## TG 14:0_30:1

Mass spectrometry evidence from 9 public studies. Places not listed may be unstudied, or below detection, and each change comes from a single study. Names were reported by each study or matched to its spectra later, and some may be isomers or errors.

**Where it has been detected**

  blood plasma (Homo sapiens): 3 studies
  blood serum (Homo sapiens): 1 study
  umbilical cord blood plasma (Homo sapiens): 1 study
  MCF-7 cells (Homo sapiens): 1 study
  T-47D cells (Homo sapiens): 1 study
  A549 cells (Homo sapiens): 1 study
  liver (Mus musculus): 1 study

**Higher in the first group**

  bone marrow-derived macrophages from male C57BL/6J mice; TLR4 ligand (48 h) vs no ligand, both preloaded with acetylated LDL: quantified only in TLR4 + AcLDL (n=4)
  bone marrow-derived macrophages from male C57BL/6J mice; TLR7 ligand (48 h) vs no ligand, both preloaded with acetylated LDL: quantified only in TLR7 + AcLDL (n=4)
  human MCF-7 breast cancer cells; giredestrant plus palbociclib (7 days) vs DMSO: 1.5× (n=4)

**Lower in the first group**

  human T-47D breast cancer cells; giredestrant (1 nM, 7 days) vs DMSO: 1.8× (n=4)
  human T-47D breast cancer cells; palbociclib (200 nM, 7 days) vs DMSO: 1.8× (n=4)
  human T-47D breast cancer cells; giredestrant plus palbociclib (7 days) vs DMSO: 2.7× (n=4)